## At5g22040 (At5g22040), Arabidopsis thaliana

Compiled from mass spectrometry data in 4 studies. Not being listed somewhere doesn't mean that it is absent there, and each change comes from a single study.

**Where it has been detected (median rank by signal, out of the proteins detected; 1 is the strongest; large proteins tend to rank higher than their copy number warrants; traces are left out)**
- whole plant [no. 3300 of 10000 (1 study)]
- seedling [no. 2800 of 6300 (2 studies, 1800 to 3800)]

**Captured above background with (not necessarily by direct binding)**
- streptavidin pull-downs from biotin-treated 7-day-old Arabidopsis thaliana seedlings | GBPL3-TurboID-3HA pull-down vs wild-type control pull-down | quantified only in GBPL3 bait (n=2)